== Nucleolin (ncl) in Danio rerio ==

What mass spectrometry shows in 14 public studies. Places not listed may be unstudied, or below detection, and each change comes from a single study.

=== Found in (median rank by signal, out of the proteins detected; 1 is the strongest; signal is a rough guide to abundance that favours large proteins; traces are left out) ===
  PAC2 cells; no. 75 of 6400 (1 study)
  larva; no. 88 of 1300 (1 study)
  endothelial cells; no. 150 of 2000 (1 study)
  larval trunk; no. 320 of 5700 (1 study)
  liver; no. 240 of 3000 (2 studies, 180 to 300)
  embryo; no. 190 of 1500 (3 studies, 160 to 390)
  testis; no. 170 of 1100 (1 study)
  atrium; no. 530 of 5300 (1 study)
  ventricle; no. 610 of 5000 (1 study)
  eye; no. 370 of 1700 (2 studies, 360 to 370)
  sperm; no. 950 of 4700 (1 study)
  tectum and habenula; no. 460 of 720 (1 study)
  telencephalon; no. 480 of 700 (1 study)

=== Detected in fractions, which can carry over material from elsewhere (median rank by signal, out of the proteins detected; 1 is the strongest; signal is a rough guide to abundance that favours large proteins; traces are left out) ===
  retina photoreceptors, outer segments; no. 230 of 1000 (1 study)

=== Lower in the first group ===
  zebrafish PAC2 embryonic cell line cultured cells; day 28 (late stationary phase) vs day 4 (early exponential phase): 1.7-fold (n=3)
  zebrafish PAC2 embryonic cell line cultured cells; day 18 (early stationary phase) vs day 7 (mid-exponential phase): 1.5-fold (n=3)